## Amino acids in urine of healthy human boys aged 5 to 14

Clean-catch urine was collected from unaffected, moderately active boys aged 5 to 14 who served as controls in a natural history study of Duchenne muscular dystrophy, an X-linked disease caused by loss of the muscle protein dystrophin. Free amino acids and their methylated derivatives were measured by targeted LC-MS/MS in positive ion mode. Urine composition varies with diet, hydration and time of day, so single spot samples carry that variability.

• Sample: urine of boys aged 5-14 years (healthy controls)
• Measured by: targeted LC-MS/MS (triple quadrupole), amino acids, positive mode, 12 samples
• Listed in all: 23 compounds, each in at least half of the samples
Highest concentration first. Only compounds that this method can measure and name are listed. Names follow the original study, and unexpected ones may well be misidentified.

name	found in
Glycine	12/12
Histidine	12/12
3-Methylhistidine	12/12
Serine	12/12
Glutamine	12/12
Alanine	12/12
Arginine	12/12
Threonine	12/12
1-Methylhistidine	12/12
Lysine	12/12
Asparagine	12/12
Tyrosine	12/12
Phenylalanine	12/12
Tryptophan	12/12
Valine	12/12
Leucine	12/12
Methionine	12/12
Isoleucine	12/12
Proline	12/12
Glutamic acid	11/12
Ornithine	12/12
Citrulline	6/12
Aspartic acid	9/12

Glycine and histidine lead the list, in line with their known prominence among urinary amino acids in children. 3-Methylhistidine, released when actin and myosin are broken down and not reused for protein synthesis, ranks third; it also rises with meat intake, as does 1-methylhistidine. Glutamic acid, aspartic acid and citrulline are near the bottom, consistent with efficient renal reabsorption and metabolism of these amino acids.